# RHTO_01725 – Alcohol dehydrogenase, Rhodotorula toruloides [M7WUX5]

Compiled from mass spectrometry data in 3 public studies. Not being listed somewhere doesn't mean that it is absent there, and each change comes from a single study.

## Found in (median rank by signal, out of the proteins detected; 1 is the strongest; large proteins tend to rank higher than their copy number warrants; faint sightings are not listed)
cultured cells	rank 910 of 2800 (3 studies, 890 to 1200)

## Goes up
Rhodotorula toruloides CBS 14 cells grown in batch bioreactor cultures under nitrogen limitation; xylose vs glucose as sole carbon source: 5.4× (n=3)
Rhodotorula toruloides cells grown on xylose in batch bioreactors; adapted strain with 20 mmol/L H2O2 (171 h) vs parental strain without H2O2 (168 h), both in late stationary phase: 1.8× (n=3)
Rhodotorula toruloides CCT 7815 cells grown in batch bioreactors in chemically defined mineral medium; xylose vs glucose as carbon source, exponential phase: 18× (n=2)